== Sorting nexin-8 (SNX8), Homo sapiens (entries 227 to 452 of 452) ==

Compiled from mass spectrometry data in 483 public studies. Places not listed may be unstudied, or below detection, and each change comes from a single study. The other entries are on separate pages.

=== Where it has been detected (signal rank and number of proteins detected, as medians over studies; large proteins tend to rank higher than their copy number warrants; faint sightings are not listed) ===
  GP2d cells: no. 3500 of 6200 (1 study)
  cardiac endothelial cells: no. 4100 of 8400 (1 study)
  iPSC-derived cardiomyocytes: no. 4200 of 8800 (2 studies, 4100 to 4300)
  SH-SY5Y cells: no. 4200 of 8400 (7 studies, 680 to 5400)
  LNCaP cells: no. 3900 of 7600 (2 studies, 3900 to 4000)
  lung endothelial cells: no. 4200 of 8500 (1 study)
  organotypic epidermis: no. 3700 of 6700 (1 study)
  HT-1080 cells: no. 4200 of 8500 (2 studies, 3800 to 4700)
  HPAC cells: no. 3600 of 6100 (1 study)
  hTERT RPE-1 cells: no. 4000 of 7800 (2 studies, 3300 to 4800)
  OV81.2 cells: no. 3900 of 7200 (1 study)
  D283 Med cells: no. 4500 of 9600 (1 study)
  SW620 cells: no. 4100 of 7900 (1 study)
  cervical squamous cell carcinoma cells: no. 3700 of 6300 (1 study)
  liver: no. 3600 of 6000 (3 studies, 2900 to 4000)
  U937 cells: no. 3400 of 5400 (4 studies, 1800 to 4300)
  iPSC-derived astrocytes (Homo sapiens with JC polyomavirus): no. 4100 of 7600 (1 study)
  prostate cancer organoids: no. 4000 of 7100 (1 study)
  bone marrow mesenchymal stem cells: no. 4000 of 7100 (1 study)
  SCaBER cells: no. 3500 of 5400 (1 study)
  MD55A3 cells: no. 4100 of 7700 (1 study)
  Ewing sarcoma xenograft tumors (Homo sapiens with Mus musculus): no. 3500 of 5600 (1 study)
  SU.86.86 cells: no. 4200 of 7900 (1 study)
  HepG2 cells: no. 4300 of 8200 (8 studies, middle half 4200 to 4500)
  MV4-11 cells: no. 4100 of 7400 (3 studies, 4000 to 4700)
  fibroblasts: no. 4100 of 7300 (3 studies, 2900 to 4300)
  HaCaT cells: no. 4400 of 8400 (3 studies, 3400 to 6000)
  embryonic stem cells: no. 4500 of 9000 (3 studies, 4400 to 4900)
  trophoblast stem cells: no. 3500 of 5200 (2 studies, 2900 to 4000)
  N/TERT-1 keratinocytes: no. 4000 of 6900 (1 study)
  HCT116 cells: no. 4000 of 7000 (14 studies, middle half 3100 to 4600)
  H460 cells: no. 3900 of 6500 (1 study)
  brain: no. 3600 of 5700 (2 studies, 3100 to 4200)
  breast: no. 3700 of 5900 (1 study)
  HFFF2 cells: no. 4000 of 6700 (1 study)
  T-ALL cells: no. 4200 of 7500 (1 study)
  midbrain organoids: no. 3900 of 6300 (1 study)
  iPSC-derived astrocytes: no. 4000 of 6800 (3 studies, 1500 to 4300)
  H441 cells: no. 4300 of 7700 (2 studies, 3700 to 4900)
  HUVEC: no. 4200 of 7500 (4 studies, 3000 to 4900)
  skin: no. 3600 of 5200 (1 study)
  tumor pericytes: no. 3700 of 5600 (1 study)
  U1 cells (Homo sapiens with Human immunodeficiency virus 1): no. 4000 of 6400 (1 study)
  JeKo-1 cells: no. 3700 of 5500 (1 study)
  induced pluripotent stem cells: no. 4400 of 8000 (7 studies, 3500 to 4700)
  RC-K8 cells: no. 4400 of 7800 (1 study)
  KM12L4a cells: no. 3800 of 5600 (1 study)
  PSN1 cells: no. 4700 of 8900 (1 study)
  brain endothelial cells: no. 4600 of 8500 (1 study)
  colorectal cancer organoids: no. 4000 of 6400 (1 study)
  BJ-5ta cells: no. 4000 of 6400 (1 study)
  HMy2.C1R cells: no. 4400 of 7700 (1 study)
  pancreatic stroma: no. 3700 of 5300 (1 study)
  ovarian tumor: no. 4600 of 8100 (2 studies, 4400 to 4700)
  LS1034 cells: no. 4500 of 7900 (1 study)
  liver endothelial cells: no. 4600 of 8400 (1 study)
  blood outgrowth endothelial cells: no. 4600 of 8300 (1 study)
  head and neck squamous cell carcinoma tumor: no. 4900 of 9200 (1 study)
  K562 cells: no. 4200 of 7000 (11 studies, middle half 3700 to 4600)
  HMC3 cells: no. 4600 of 8100 (2 studies, 3600 to 5600)
  OCI-AML5 cells: no. 3900 of 5900 (1 study)
  kidney cortex: no. 4000 of 6200 (1 study)
  induced hepatocytes: no. 3900 of 5900 (1 study)
  HEK293 Flp-In cells: no. 4700 of 8400 (1 study)
  MCF10A cells: no. 4500 of 7400 (3 studies, 3100 to 5000)
  KCNR cells: no. 4900 of 8700 (1 study)
  double-positive cells: no. 4000 of 5800 (1 study)
  A673 cells: no. 4200 of 6300 (1 study)
  iPSC-derived midbrain progenitor cells: no. 4300 of 6700 (1 study)
  A549-hACE2 cells: no. 4300 of 6700 (1 study)
  A549-hACE2 cells (Homo sapiens with Severe acute respiratory syndrome coronavirus 2): no. 4400 of 6700 (1 study)
  neural progenitor cells: no. 4600 of 7500 (2 studies, 4600 to 4700)
  renal proximal tubular epithelial cells (Homo sapiens with BK polyomavirus): no. 4600 of 7500 (1 study)
  iPSC-derived neural cells: no. 4900 of 8300 (1 study)
  patient-derived tumoroids: no. 4400 of 6600 (1 study)
  lung tumor: no. 4400 of 6600 (3 studies, 2700 to 4400)
  myocardium: no. 4200 of 6000 (1 study)
  ARPE-19 cells: no. 4900 of 8300 (1 study)
  TEX cells: no. 4500 of 6800 (1 study)
  Hep3B2.1-7 cells: no. 4500 of 6600 (1 study)
  induced neurons: no. 5000 of 8100 (2 studies, 4000 to 6000)
  renal proximal tubular epithelial cells: no. 4800 of 7500 (1 study)
  giant cell tumor of bone cells: no. 4700 of 7000 (1 study)
  Flp-In T-REx 293 cells: no. 5100 of 8300 (1 study)
  aortic endothelial cells: no. 5200 of 8600 (1 study)
  OCI-Ly1 cells: no. 5100 of 7900 (1 study)
  OV231 cells: no. 4800 of 7200 (1 study)
  embryoid bodies: no. 4800 of 7200 (1 study)
  HEK293 cells: no. 5200 of 8400 (8 studies, middle half 5100 to 5800)
  Ramos cells: no. 4800 of 6800 (1 study)
  Flp-In 293 cells: no. 5000 of 7700 (1 study)
  liver metastasis: no. 4800 of 7000 (1 study)
  EA.hy926 cells: no. 5100 of 7900 (2 studies, 4700 to 5600)
  medulloblastoma: no. 4900 of 7200 (1 study)
  EBC-1 cells: no. 4900 of 7100 (1 study)
  iPSC-derived neuronal cells: no. 5100 of 7600 (1 study)
  colorectal tumor: no. 5900 of 10000 (1 study)
  HAP1 cells: no. 5300 of 8100 (4 studies, 4800 to 5800)
  leukemic stem/progenitor cells: no. 5300 of 7800 (1 study)
  lymphoma cell lines: no. 5800 of 9100 (1 study)
  LP-1 cells: no. 5500 of 8100 (1 study)
  mobilized peripheral blood CD34+ cells: no. 5600 of 8300 (1 study)
  SW1463 cells: no. 5700 of 8600 (1 study)
  Mast97 cells: no. 5800 of 8700 (1 study)
  KYSE-270 cells: no. 5700 of 8300 (1 study)
  MAST109 cells: no. 6000 of 8700 (1 study)
  Merkel cell carcinoma xenograft tumor (Homo sapiens with Mus musculus): no. 7200 of 11000 (1 study)

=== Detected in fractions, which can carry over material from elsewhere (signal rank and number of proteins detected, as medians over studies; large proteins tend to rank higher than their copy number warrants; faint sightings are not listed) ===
  brain white matter, myelin: no. 630 of 4600 (1 study)
  fibroblasts, organelles: no. 1400 of 6700 (1 study)
  fibroblasts, organelles (Homo sapiens with Murine respirovirus): no. 1500 of 6700 (1 study)
  engineered vascular tissue, ECM-enriched extract (guanidine): no. 2000 of 7800 (1 study)
  engineered vascular tissue, soluble extract: no. 2300 of 8100 (1 study)
  glioblastoma cells, mitochondria-associated membranes: no. 2200 of 7500 (1 study)

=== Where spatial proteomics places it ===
  cytosol, including cytoskeleton (UniProt gives early endosome membrane): HCC827 cells, NCI-H322 cells
  cytoplasm (UniProt gives early endosome membrane): MRC-5 cells
  nucleus (UniProt gives early endosome membrane): U2OS cells

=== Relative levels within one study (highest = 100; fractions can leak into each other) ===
  pleura cancer cell lines 100, central nervous system cancer cell lines 82, skin cancer cell lines 79, thyroid cancer cells 74, down to bone cancer cell lines 29
  ABC-1 cells 100, RERF-LC-KJ cells 10, PC-3 cells 9
  HCC1937 cells 100, MDA-MB-231 cells 95, BT-549 cells 89, MDA-MB-468 cells 80, down to HCC2157 cells 48
  foreskin fibroblasts 100, embryoid bodies 34, induced pluripotent stem cells 34
  foreskin fibroblasts 100, embryoid bodies 78, embryonic stem cells 56
  SK-MEL-3 cells 100, G-361 cells 81, SK-MEL-1 cells 54, RPMI-7951 cells 53, down to SH-4 cells 27
  TMD5 cells 100, COG-LL-355h cells 85, MHH-CALL-4 cells 82, CCRF-SB cells 79, down to MOLT-13 cells 17
  COR-L24 cells 100, SU.86.86 cells 64, KYSE-270 cells 26, TT cells 8
  CAL-33 cells 100, Jurkat cells 68, SK-N-AS cells 60, HEK293T cells 40
  U2OS cells 100, HCT116 cells 32, RPE1 cells 26, HEK293T cells 23
  HuH-6 cells 100, HLF cells 90, HLE cells 84, PH5CH hepatocytes 72, down to Huh7 cells 17
  SK-MEL-2 cells 100, LPS141 cells 98, A431 cells 82, NCI-H2030 cells 56, down to K562 cells 29
  AsPC-1 cells 100, PANC-1 cells 68, SW1990 cells 57, Panc 10.05 cells 44, down to MIA PaCa-2 cells 11
  U2OS cells 100, GAMG cells 58, A549 cells 48, MCF7 cells 42, down to HEK293 cells 3
  Huh-6 cells 100, HLF cells 89, HLE cells 84, PH5CH cells 72, down to Huh7 cells 17
  NCI-H1975 cells culture medium 100, NCI-H1437 cells culture medium 58, NCI-H23 cells culture medium 38
  fractions of MDA-MB-231 cells: blebbisomes 100, motile vesicles 95, small extracellular vesicles 86, large extracellular vesicles 49

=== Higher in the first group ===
  dexamethasone (1 µM, 48 h) vs untreated, in human A549 lung adenocarcinoma cells: 2.2-fold (n=4)
  SARS-CoV-2 infection (24 h) vs mock, in human Calu-3 cells: 1.3-fold (n=3)
  12 h after BCR stimulation vs before stimulation, in primary chronic lymphocytic leukemia B cells from peripheral blood of patients, cultured ex vivo: 2-fold (n=6)
  24 h after BCR stimulation vs before stimulation, in primary chronic lymphocytic leukemia B cells from peripheral blood of patients, cultured ex vivo: 2.2-fold (n=6)
  48 h after BCR stimulation vs before stimulation, in primary chronic lymphocytic leukemia B cells from peripheral blood of patients, cultured ex vivo: 2-fold (n=6)
  96 h after BCR stimulation vs before stimulation, in primary chronic lymphocytic leukemia B cells from peripheral blood of patients, cultured ex vivo: 2-fold (n=6)
  embryoid body differentiation vs undifferentiated stem cells, in embryoid bodies differentiated from human H9 embryonic stem cells vs human H9 embryonic stem cells: 1.3-fold (n=3)
  SDHA knockout vs control, in human HEK293 cells: 36-fold (n=3)
  induced hepatocytes vs iPSCs, both control, in induced hepatocytes differentiated from human iPSCs in culture vs human induced pluripotent stem cells: 1.7-fold (n=5)
  iPSC-derived endothelial cells (day 21) vs undifferentiated iPSCs, in human iPSC-derived endothelial cells vs human induced pluripotent stem cells: 1.9-fold (n=3)
  day 17 of differentiation vs day 0 iPSCs, in human Ff-I01 iPSCs differentiated into hepatocyte-like cells in 2D culture: 3.8-fold (n=2)
  day 21 of differentiation vs day 0 iPSCs, in human Ff-I01 iPSCs differentiated into hepatocyte-like cells in 2D culture: 4.3-fold (n=3)
  CTL019 CAR-T cells (3 days) vs no CAR-T cells, non-targeting control, in human JeKo-1 mantle cell lymphoma cells with CRISPR activation: 2.2-fold (n=3)
  hepatocellular carcinoma tumor vs adjacent non-tumor tissue, in liver tissue from patients with hepatocellular carcinoma: 1.6-fold (n=124)
  FGF4 (24 h) vs control, in human MCF-7 breast cancer cells: quantified only in FGF4 24 h (n=3)
  STARD7 shRNA knockdown vs control shRNA, in human MCF7 breast cancer cells: 1.8-fold (n=3)
  M2a (M-CSF, then IL-4 and IL-13) vs M1 (GM-CSF, then LPS and IFN-γ), in primary human monocyte-derived macrophages differentiated in vitro from blood CD14+ monocytes: 2.7-fold (n=4)
  day 10 vs day 1 of differentiation, without IGF1, in primary human myotubes differentiated in culture from skeletal muscle myoblasts in serum-free medium: 1.6-fold (n=4)
  EZH2 inhibitor vs DMSO, in human OCI-Ly18 diffuse large B cell lymphoma cells: 2.2-fold (n=4)
  DOT1L inhibitor plus EZH2 inhibitor vs DMSO, in human OCI-Ly18 diffuse large B cell lymphoma cells: 1.7-fold (n=4)
  day 59 duct-like organoids vs day 13 pancreatic progenitors, in pancreatic cells differentiated in vitro from human embryonic stem cell line HUES8: 1.7-fold (n=3)
  day 8 vs day 0 of neuronal induction, 2D culture, in human ReNcell neural stem cells differentiated into neurons: 1.4-fold (n=2)
  day 18 vs day 0 of neuronal induction, 2D culture, in human ReNcell neural stem cells differentiated into neurons: 1.9-fold (n=2)
  day 8 vs day 0 of neuronal induction, 3D culture, in human ReNcell neural stem cells differentiated into neurons: 1.6-fold (n=2)
  day 18 vs day 0 of neuronal induction, 3D culture, in human ReNcell neural stem cells differentiated into neurons: 2.1-fold (n=2)
  FLCN knockout vs FLCN wild-type, in human RPTEC/TERT1 renal proximal tubular epithelial cells: quantified only in FLCN knockout (n=3)
  CTCF degradation by IAA (48 h) vs untreated, in human SEM B-cell acute lymphoblastic leukemia cells carrying an auxin-inducible degron on CTCF: 1.4-fold (n=3)
  FT671 vs DMSO, undifferentiated, in human SH-SY5Y neuroblastoma cells: 1.9-fold (n=3)
  differentiation for 10 days vs undifferentiated, wild type, in human SH-SY5Y neuroblastoma cells: 2.4-fold (n=3)
  2 days after wounding vs 1 day after wounding, in full-thickness skin biopsies from leg wounds of healthy older adults: 1.4-fold (n=14)
  7 days after wounding vs 1 day after wounding, in full-thickness skin biopsies from leg wounds of healthy older adults: 1.4-fold (n=14)
  MZ1-resistant vs parental, in human SUM159 breast cancer cells: 2-fold (n=4)
  PMA-differentiated M0 macrophages vs undifferentiated THP-1 monocytes, in PMA-differentiated human THP-1 macrophages vs human THP-1 cells: 2-fold (n=3)
  CPSF6 knockdown vs non-silencing control, both at 32 °C, in human U-2 OS osteosarcoma cells: 1.6-fold (n=4)
  aging vs control, in human WI-38 fibroblast cells: 1.4-fold

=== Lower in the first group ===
  22Rv1 prostate cancer cells vs benign RWPE-1 cells, both in MEM, in human 22Rv1 prostate cancer cells vs human RWPE-1 benign prostate epithelial cells: 3.3-fold (n=3)
  EBV infection (7 days) vs uninfected, in primary B cells isolated from human peripheral blood and cultured: 1.4-fold (n=3)
  EBV infection (14 days) vs uninfected, in primary B cells isolated from human peripheral blood and cultured: 1.4-fold (n=3)
  EBV infection (28 days) vs uninfected, in primary B cells isolated from human peripheral blood and cultured: 1.4-fold (n=3)
  chronic heat stress 39 °C for 1 day vs 37 °C, wild type, in human HEK293T cells: 1.6-fold (n=3)
  NDUFA8 knockout vs wild type, in human HEK293T cells: 1.7-fold (n=3)
  NDUFB10 knockout vs wild type, in human HEK293T cells: quantified only in wild type (n=3)
  ATP5PD knockout vs wild type, in human HEK293T cells: 1.5-fold (n=3)
  Torin2 (24 h) vs DMSO, in human HMC3 microglial cells: 1.5-fold (n=3)
  day 1 vs day 0 of neuronal differentiation, in H9 human embryonic stem cells differentiating into induced neurons by NGN2 induction: 1.3-fold (n=2)
  day 2 vs day 0 of neuronal differentiation, in H9 human embryonic stem cells differentiating into induced neurons by NGN2 induction: 1.4-fold (n=2)
  iPSC 201B7 vs parental dermal fibroblasts, in human induced pluripotent stem cells 201B7 vs human dermal fibroblasts HDF1388 in culture: 1.8-fold (n=3)
  passage 0 vs day 17 of differentiation, in human induced pluripotent stem cells differentiated into keratinocytes in culture: 1.7-fold (n=5)
  IFNγ plus LPS vs IL-4 (48 h), in macrophages differentiated from human induced pluripotent stem cells: 1.8-fold (n=3)
  day 7 of neuronal differentiation vs undifferentiated iPSCs, in human KOLF2.1J iPSCs differentiated into neurons in culture: 3.4-fold (n=5)
  day 10 of neuronal differentiation vs undifferentiated iPSCs, in human KOLF2.1J iPSCs differentiated into neurons in culture: 3-fold (n=5)
  day 14 of neuronal differentiation vs undifferentiated iPSCs, in human KOLF2.1J iPSCs differentiated into neurons in culture: 4.5-fold (n=5)
  day 21 of neuronal differentiation vs undifferentiated iPSCs, in human KOLF2.1J iPSCs differentiated into neurons in culture: 3.9-fold (n=5)
  day 3 vs day 0 of doxycycline-induced NGN3 differentiation, in human NGN3-inducible iPSC-derived neurons (NGN3m line) differentiated in culture: 1.7-fold (n=3)
  day 5 vs day 0 of doxycycline-induced NGN3 differentiation, in human NGN3-inducible iPSC-derived neurons (NGN3m line) differentiated in culture: 1.8-fold (n=3)
  day 7 of differentiation vs day 0 iPSCs, in human Ff-I01 iPSCs differentiated into hepatocyte-like cells in 2D culture: 1.4-fold (n=3)
  chronic BRAF-inhibitor resistant vs parental, both DMSO-treated, in human K029A melanoma cells: 1.7-fold (n=3)
  LNCaP prostate cancer cells vs benign RWPE-1 cells, both in MEM, in human LNCaP prostate cancer cells vs human RWPE-1 benign prostate epithelial cells: 3.4-fold (n=3)
  large cell neuroendocrine carcinoma vs adenocarcinoma, in early-stage non-small cell lung cancer tumours: 1.3-fold (n=10)
  long-term estrogen-deprived (LTED) vs parental, both serum-starved and unstimulated, in human MCF7 breast cancer cells: 1.7-fold (n=3)
  tamoxifen-resistant (TAMR) vs parental, both serum-starved and unstimulated, in human MCF7 breast cancer cells: 1.8-fold (n=3)
  long-term estrogen-deprived (LTED) cells in their own estrogen-free medium vs parental cells in normal medium, in human MCF7 breast cancer cells: 1.7-fold (n=3)
  tamoxifen-resistant (TAMR) cells with 4-hydroxytamoxifen vs parental cells in normal medium, in human MCF7 breast cancer cells: 2.4-fold (n=3)
  long-term estrogen deprivation vs parental regular medium, in human MCF7 breast cancer cells: 1.5-fold (n=3)
  M1 polarization (LPS + IFN-gamma) vs M2 polarization (IL-4 + IL-13), in in vitro polarized macrophages derived from blood monocytes of healthy donors: 2.1-fold (n=3)
  CAF-induced MDSC vs immature dendritic cells, in monocyte-derived myeloid cells from healthy human blood donors: 2.7-fold (n=3)
  DOT1L inhibitor plus EZH2 inhibitor vs DMSO, in human OCI-Ly8 diffuse large B cell lymphoma cells: 1.6-fold (n=4)
  wheldone (1 µM, 24 h) vs DMSO, in human OV231 ovarian cancer cells: 1.7-fold (n=3)
  wheldone (1 µM, 24 h) vs DMSO, in human OV81.2 ovarian cancer cells: 2-fold (n=3)
  PC3 prostate cancer cells vs benign RWPE-1 cells, both in MEM, in human PC3 prostate cancer cells vs human RWPE-1 benign prostate epithelial cells: 1.9-fold (n=3)
  palbociclib alone (enlarged) vs palbociclib plus Torin1 for 6 days, in human RPE1 cells arrested in G1 with palbociclib: 1.4-fold (n=3)
  KSFM vs MEM culture medium in RWPE-1 cells, in human RWPE-1 benign prostate epithelial cells: 1.5-fold (n=3)
  SW620 vs SW480 cells, in human SW620 colorectal adenocarcinoma cells vs human SW480 colorectal adenocarcinoma cells: 1.5-fold (n=3)
  2% DMSO vs N2B27 medium without DMSO, in human naive pluripotent stem cells differentiated in 2D culture toward trophectoderm: 2-fold

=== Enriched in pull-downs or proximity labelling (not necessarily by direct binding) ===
  StcE E447D pull-down vs unenriched lysate, in StcE E447D mucin pull-downs from human Capan-2 pancreatic cancer cell lysate vs human Capan-2 pancreatic cancer cell lysate: 33-fold (n=3)
  AS25 monobody pull-down vs HA4 Y87A control monobody pull-down, in streptavidin pull-downs with biotinylated monobodies from human K562 cell lysate: quantified only in AS25 (n=3)
  673A-MA probe pull-down vs DMSO no-probe control, in streptavidin pull-downs from human cells with doxycycline-induced NRAS Q61R expression after 14 days of senescence induction: 9.3-fold (n=4)

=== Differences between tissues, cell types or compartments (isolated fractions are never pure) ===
  late vs early endosomes, infected without amphotericin B, in Homo sapiens A549 cells: 1.9-fold lower (n=3)
  nucleus vs cytosol, resting cells, in Homo sapiens CD4+ T cells: 2.9-fold lower (n=3)
  membrane/organelle fraction vs cytosol, resting cells, in Homo sapiens CD4+ T cells: 1.6-fold lower (n=3)
  fibroblasts vs iPSCs, in Homo sapiens: 2.9-fold higher (n=3)
  foreskin fibroblasts vs H9 embryonic stem cells, in Homo sapiens: 1.8-fold higher (n=3)
  foreskin fibroblasts vs HS980 embryonic stem cells, in Homo sapiens: 1.7-fold higher (n=3)
  nuclear vs cytoplasmic fraction, mock-infected, in Homo sapiens foreskin fibroblasts: 2.6-fold lower (n=3)
  immortalized HCMEC/D3 cells vs primary HBMVEC, in Homo sapiens: 1.5-fold higher (n=3)
  hepatic stellate cells vs hepatocytes, in Homo sapiens: 4.4-fold higher (n=3)
  HepG2 cells vs PH5CH hepatocytes, in Homo sapiens: 1.9-fold lower (n=3)
  HT-29 cells vs iPSCs, in Homo sapiens: 1.9-fold higher (n=3)
  HUVECs vs iPSCs, in Homo sapiens: 1.9-fold higher (n=3)
  liver sinusoidal endothelial cells vs hepatocytes, in Homo sapiens: 5.6-fold higher (n=3)
  skull vs pelvis, in Homo sapiens: 1.6-fold lower (n=15)

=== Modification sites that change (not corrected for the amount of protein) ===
  K336 acetylation (Q9Y5X2): HDAC3 knockout with catalytically inactive HDAC3 vs wild type, in human HAP1 cells: 1.4-fold higher (n=3)
  T452 and/or S456 phosphorylation (Q9Y5X2): cisplatin for 24 h vs untreated, V5-CT45 cells, in human OVCAR5 ovarian cancer cells: 2-fold lower (n=4)